Nprl3, GATOR1 complex protein NPRL3, Mus musculus

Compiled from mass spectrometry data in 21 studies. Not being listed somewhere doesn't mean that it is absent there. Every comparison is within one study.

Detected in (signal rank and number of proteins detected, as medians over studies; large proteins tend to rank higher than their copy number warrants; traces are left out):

* MIN6 cells | #2900 of 8300 (1 study)
* hippocampal neurons | #4300 of 8000 (1 study)
* posterior presomitic mesoderm | #4300 of 7800 (1 study)
* somites | #4400 of 7800 (1 study)
* C2C12 cells | #4400 of 7200 (1 study)
* striatum | #4900 of 8800 (1 study)
* brain | #4200 of 6400 (2 studies, 3800 to 4700)
* B cells | #4600 of 7500 (1 study)
* pancreatic islets | #4900 of 8500 (2 studies, 4800 to 5100)
* anterior presomitic mesoderm | #4800 of 7800 (1 study)
* podocytes | #4800 of 7400 (1 study)
* hippocampus | #5100 of 8400 (1 study)
* round spermatids | #4800 of 7000 (1 study)
* spermatocytes | #4800 of 7000 (1 study)
* testis | #6000 of 9500 (2 studies, 5600 to 6500)

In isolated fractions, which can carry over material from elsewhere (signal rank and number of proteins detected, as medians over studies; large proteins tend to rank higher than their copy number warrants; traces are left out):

* bone marrow, cytoplasm | #1500 of 7300 (1 study)

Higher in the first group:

* medium conditioned for 24 h by gonadal white adipose tissue adipocytes from high-fat-diet-fed mice; medium from Atg7 knockout adipocytes vs medium from wild type adipocytes, both on high-fat diet: 1.5× (n=4)

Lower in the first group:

* CD19+ B cells sorted from lymph nodes of adult C57BL/6 mice; LPS and IL-4 (24 h) vs naive: 1.7× (n=3)
* B cells purified from lymph nodes of adult C57BL/6 mice; anti-CD40 + IL-4 (40 h) vs naive: 1.6× (n=3)
* B cells purified from lymph nodes of adult C57BL/6 mice; anti-IgM + anti-CD40 (40 h) vs naive: 3.6× (n=3)
* B cells purified from lymph nodes of adult C57BL/6 mice; anti-IgM + IL-4 (40 h) vs naive: 1.5× (n=3)
* hippocampus of 10-week-old male mice; CMTR1 conditional knockout (Emx1-Cre) vs wild type: 1.5× (n=4)
* Lin-negative leukemia stem cells sorted from spleens of leukemic mice; Slc6a6 (TauT) knockout vs wild type: 1.8× (n=5)
* cultured primary mouse mast cells; IL-4 and IL-33 vs untreated: 1.8× (n=4)
* cultured primary mouse mast cells; IgE, IL-4 and IL-33 vs untreated: 1.6× (n=4)
* splenic B cells from adult C57BL/6J mice; fluvastatin pre-treatment vs none, both LPS + IL-4 in cholesterol-free medium: 3.1× (n=4)

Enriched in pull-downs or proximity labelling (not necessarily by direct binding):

* anti-HA pull-downs from homozygous VPS35 D620N knock-in mouse embryonic fibroblasts; LysoTag lysosome IP vs mock IP: quantified only in DMSO lysosome IP (n=6)